Title: Mus musculus Cnpy3, Protein canopy homolog 3 (entries 1 to 151 of 302)

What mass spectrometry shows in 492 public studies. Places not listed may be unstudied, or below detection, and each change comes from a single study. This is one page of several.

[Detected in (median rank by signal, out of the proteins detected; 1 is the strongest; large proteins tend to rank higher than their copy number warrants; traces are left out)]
γδT17 cells | #440 of 6100 (1 study)
mini-oocytes | #660 of 6000 (1 study)
3T3-L1 adipocytes | #590 of 3000 (1 study)
GT1-7 cells | #680 of 3700 (1 study)
pancreatic beta cells | #630 of 2700 (2 studies, 280 to 980)
Hoxb8 progenitor cells | #840 of 4800 (1 study)
lung adenocarcinoma cells | #960 of 5500 (1 study)
splenic red pulp macrophages | #1100 of 6400 (1 study)
forebrain excitatory neurons | #950 of 4700 (1 study)
pancreatic islets | #1100 of 5700 (6 studies, 740 to 2900)
peritoneal macrophages | #1200 of 6800 (1 study)
mast cells | #1200 of 6600 (1 study)
kidney abscess (Mus musculus with Staphylococcus aureus) | #690 of 2100 (1 study)
bone marrow inflammatory monocytes | #1200 of 6700 (1 study)
blood serum | #350 of 520 (1 study)
hepatoma cells | #1400 of 8600 (1 study)
spinal cord macrophages | #1400 of 8400 (1 study)
type II pneumocytes | #640 of 1600 (1 study)
hepatocytes | #1300 of 6600 (3 studies, 530 to 3000)
skin fibroblasts | #1200 of 5400 (1 study)
abscess interface (Mus musculus with Staphylococcus aureus) | #780 of 2200 (1 study)
MIN6 cells | #1300 of 5600 (2 studies, 590 to 1900)
BMA3.1A7 cells | #1200 of 5500 (1 study)
MutuDC cells | #1400 of 6400 (1 study)
J774A.1 cells | #1300 of 5900 (1 study)
bone marrow monocytes | #1100 of 4100 (1 study)
microglia | #1300 of 6000 (9 studies, middle half 1000 to 1500)
leukemia stem cells | #1400 of 6100 (2 studies, 96 to 2600)
Hoxb8-derived macrophages | #1300 of 5100 (2 studies)
Hoxb8-FL cells | #930 of 2600 (1 study)
cultured microglia | #1600 of 7000 (1 study)
Y1 cells | #1100 of 3400 (1 study)
bone marrow-derived dendritic cells | #1000 of 2900 (2 studies, 730 to 1300)
macrophages | #1400 of 5500 (2 studies)
liver-recruited macrophages | #1300 of 4600 (1 study)
tenocytes | #1600 of 6200 (1 study)
blood progenitor cells | #1800 of 8300 (1 study)
colon epithelium (Mus musculus with Citrobacter rodentium) | #1600 of 6300 (1 study)
intestine | #1800 of 7600 (3 studies, 1600 to 2600)
visceral adipose tissue | #1700 of 6300 (2 studies, 1100 to 2200)
spinal cord neural stem cells | #1500 of 5400 (1 study)
bone marrow-derived macrophages | #1400 of 4300 (12 studies, middle half 1100 to 1700)
kidney cortex | #930 of 1800 (1 study)
Hoxb8-derived neutrophils | #1400 of 3900 (1 study)
RAW264.7 cells | #1600 of 4900 (5 studies, 190 to 2200)
pancreas | #1900 of 7000 (3 studies, 190 to 2900)
brain endothelial cells | #1500 of 4300 (5 studies, 1300 to 3000)
AML cells | #1700 of 5600 (1 study)
immortalized bone marrow-derived macrophages | #1600 of 4400 (5 studies, 550 to 2000)
inhibitory forebrain neurons | #1400 of 3800 (1 study)
Neuro-2a cells | #2000 of 6900 (3 studies, 1800 to 2800)
peritoneal mast cells | #1600 of 4700 (1 study)
peritoneal exudate cells | #1600 of 4700 (1 study)
prostate | #1300 of 3100 (2 studies, 1000 to 1600)
cortex | #2000 of 6700 (1 study)
full-grown oocytes | #1500 of 3800 (2 studies, 690 to 2300)
hematopoietic progenitor cells | #2000 of 6600 (1 study)
MEF cells | #1700 of 5100 (1 study)
kidney medullary cells | #1600 of 4200 (1 study)
lymph node fibroblastic reticular cells | #1300 of 2800 (1 study)
thoracic aorta | #2200 of 7900 (1 study)
bone marrow-derived dendritic cells (Mus musculus with Murine coronavirus) | #1200 of 2600 (1 study)
gonadal white adipocytes | #2100 of 7600 (1 study)
CLU177 cells | #1600 of 4100 (1 study)
neuroblastoma tumor | #2300 of 8200 (2 studies, 1200 to 3400)
spinal cord stem cell cultures | #1800 of 4900 (1 study)
lineage-negative bone marrow cells | #1600 of 4000 (1 study)
renal proximal tubule cells | #1200 of 2000 (1 study)
pluripotent stem cells | #2200 of 7000 (1 study)
colon | #2400 of 8200 (4 studies, 2200 to 2500)
pancreatic cancer cells | #2200 of 7100 (1 study)
embryonic fibroblasts | #2000 of 5900 (20 studies, middle half 1800 to 2300)
B cells | #2100 of 6000 (3 studies, 1400 to 3000)
C2C12 myoblasts | #1100 of 1700 (1 study)
embryonic cerebral cortex | #2100 of 6200 (2 studies, 1900 to 2200)
pancreatic cancer organoids | #1900 of 5100 (1 study)
fibroblasts | #2200 of 6400 (2 studies, 1900 to 2400)
intestinal crypts | #1700 of 4100 (1 study)
monocytic MDSCs | #1200 of 1900 (1 study)
colon epithelial cells | #2300 of 6800 (3 studies, 1700 to 2700)
cortical GFP-negative cells | #1700 of 3900 (2 studies, 1500 to 2000)
ovary | #2300 of 6900 (2 studies, 1800 to 2900)
lung fibroblasts | #2400 of 7100 (1 study)
skeletal muscle | #2300 of 6500 (3 studies, 2200 to 3000)
cardiac outflow tract | #2200 of 6200 (1 study)
marginal zone B cells | #2000 of 4900 (1 study)
subcutaneous adipose tissue | #2200 of 6200 (2 studies, 1500 to 3000)
splenic marginal zone B cells | #2000 of 4900 (1 study)
spleen B cells | #2200 of 5900 (2 studies, 2000 to 2400)
astrocytes | #2400 of 6800 (2 studies, 1700 to 3100)
gastruloids | #2000 of 5000 (1 study)
Paneth cells | #1900 of 4600 (1 study)
neural retina | #2100 of 5300 (1 study)
Paneth cells (Mus musculus with Salmonella enterica) | #2000 of 4600 (1 study)
aorta | #2000 of 4600 (2 studies, 1500 to 2500)
lung neutrophils | #1800 of 3800 (1 study)
mIMCD-3 cells | #2100 of 5100 (2 studies, 1600 to 2500)
pancreatic epithelial cells | #2100 of 5400 (1 study)
subcutaneous white adipose tissue | #2300 of 6100 (3 studies, 1800 to 3300)
epididymal white adipose tissue | #2100 of 4800 (5 studies, 1200 to 2500)
spleen | #2500 of 6800 (10 studies, middle half 2100 to 3100)
retinal progenitor cells | #2100 of 4700 (1 study)
embryo head | #2600 of 7400 (1 study)
bone marrow-derived macrophages (Mus musculus with Mycobacterium avium) | #1400 of 2100 (1 study)
liver | #2200 of 5200 (67 studies, middle half 1700 to 2600)
activated B cells | #2700 of 7800 (2 studies, 2500 to 2900)
liver sinusoidal endothelial cells | #2500 of 6500 (1 study)
hypothalamus | #2400 of 6300 (5 studies, 800 to 3500)
IMG microglial cells | #2700 of 7700 (2 studies, 2600 to 2900)
diaphragm | #2400 of 6100 (1 study)
Pfa1 embryonic fibroblasts | #1700 of 2800 (1 study)
retina | #2100 of 4600 (6 studies, 1200 to 3700)
bEnd.3 cells | #2300 of 5300 (2 studies, 2200 to 2400)
lung tumor | #2300 of 5500 (1 study)
posterior presomitic mesoderm | #2700 of 7400 (1 study)
oocytes | #2200 of 4700 (2 studies, 1700 to 2700)
prefrontal cortex | #2500 of 6200 (3 studies, 2200 to 3700)
cortico-hippocampal neurons | #2000 of 3800 (1 study)
cancer-associated fibroblasts | #2400 of 5500 (1 study)
Purkinje cells | #1700 of 2600 (1 study)
podocytes | #2400 of 5500 (2 studies)
E0771 cells | #2500 of 6000 (1 study)
neural stem cells | #2100 of 4000 (3 studies, 1300 to 3800)
cortical neurons | #2600 of 6000 (5 studies, 1800 to 4300)
primary hepatocytes | #2300 of 4900 (2 studies, 1200 to 3500)
preosteoclasts | #2500 of 5600 (1 study)
NIH-3T3 cells | #2300 of 4900 (7 studies, 1700 to 4100)
brown adipose tissue | #2600 of 6000 (3 studies, 2100 to 2900)
bone marrow neutrophils | #2100 of 4000 (3 studies, 1200 to 2200)
LLC cells | #2500 of 5500 (1 study)
NCU10K cells | #2000 of 3600 (1 study)
anterior presomitic mesoderm | #3000 of 7500 (1 study)
somites | #3000 of 7500 (1 study)
small intestine epithelium | #2400 of 4900 (1 study)
synovial fluid cells | #1900 of 3100 (1 study)
testis | #2700 of 5900 (7 studies, 760 to 3900)
reprogrammed hepatocytes | #2200 of 3800 (1 study)
heart left ventricle | #2500 of 5100 (2 studies, 1900 to 3000)
blood basophils | #2100 of 3700 (1 study)
dorsal root ganglion | #3100 of 7900 (3 studies, 2700 to 3300)
C2C12 cells | #3000 of 7200 (1 study)
frontal cortex | #2600 of 5400 (2 studies, 1900 to 3300)
tendon | #2100 of 3600 (1 study)
pre-B cells | #2000 of 3100 (1 study)
proximal colon | #2800 of 5900 (1 study)
lung | #2700 of 5700 (16 studies, middle half 2000 to 3200)
C2C12 myotubes | #2600 of 5400 (2 studies, 2400 to 2800)
adipose tissue | #2900 of 6500 (1 study)
small intestine | #2800 of 6000 (2 studies, 2500 to 3100)
embryonic stem cells | #2500 of 4900 (21 studies, middle half 2200 to 2800)
small cell lung cancer cells | #2700 of 5700 (1 study)